Uncharacterized TPR repeat-containing protein At2g32450 (At2g32450), Arabidopsis thaliana [Q8S8L9]

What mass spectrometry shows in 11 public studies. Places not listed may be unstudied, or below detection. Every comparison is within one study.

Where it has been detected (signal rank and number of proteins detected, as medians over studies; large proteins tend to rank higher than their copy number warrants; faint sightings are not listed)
leaf epidermis — rank 1500 of 3700 (1 study)
whole plant — rank 2000 of 4600 (3 studies, 1800 to 2700)
seedling — rank 2800 of 5800 (2 studies, 2500 to 3100)
leaf epidermis (Arabidopsis thaliana with Fusarium graminearum) — rank 2300 of 3600 (1 study)
seed — rank 3500 of 7800 (1 study)

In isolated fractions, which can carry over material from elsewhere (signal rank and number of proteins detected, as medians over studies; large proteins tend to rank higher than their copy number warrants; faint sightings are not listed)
cultured cells, clathrin-coated vesicles — rank 930 of 3400 (1 study)

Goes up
seeds of Arabidopsis thaliana accession Cvi-0 vs seeds of Arabidopsis thaliana accession Col-0; Cvi-0 vs Col-0, imbibed seeds, polysomal fraction: 2.9x (n=3)

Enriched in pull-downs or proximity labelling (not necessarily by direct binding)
anti-GFP pull-downs from leaves of adult Arabidopsis thaliana plants inoculated with Pseudomonas syringae pv. tomato DC3000 hrcC-; YFP-RH3 pull-down vs untransformed control, Pst DC3000 hrcC- inoculated: quantified only in RH3 hrcC- (n=3)
anti-GFP pull-downs from leaves of adult Arabidopsis thaliana plants inoculated with Pseudomonas syringae pv. tomato DC3000 (HopZ1a); YFP-RH3 pull-down vs untransformed control, Pst DC3000 (HopZ1a) inoculated: quantified only in RH3 HopZ1a (n=3)

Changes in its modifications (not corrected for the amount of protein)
K122 ubiquitination (K-ε-GG) (Q8S8L9): 10-day-old Arabidopsis thaliana seedlings; dexamethasone (10 µM, 6 h, VND7 induction) vs mock, in VND7-VP16-GR line: 2.3x higher (n=4)